**Uncharacterized protein (M0V709), Hordeum vulgare**

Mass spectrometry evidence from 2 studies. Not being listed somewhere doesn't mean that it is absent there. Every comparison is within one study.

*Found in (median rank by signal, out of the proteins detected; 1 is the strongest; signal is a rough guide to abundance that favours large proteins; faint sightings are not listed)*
  root: no. 180 of 1900 (1 study)
  shoot: no. 390 of 1800 (1 study)
  root tip: no. 2300 of 3900 (1 study)

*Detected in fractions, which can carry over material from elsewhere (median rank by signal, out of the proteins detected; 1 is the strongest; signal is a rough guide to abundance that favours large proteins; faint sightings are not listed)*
  root tip, chromosome-depleted fraction: no. 1200 of 4200 (1 study)

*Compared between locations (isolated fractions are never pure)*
  Hordeum vulgare; shoot vs root, untreated: 2.1× lower (n=3)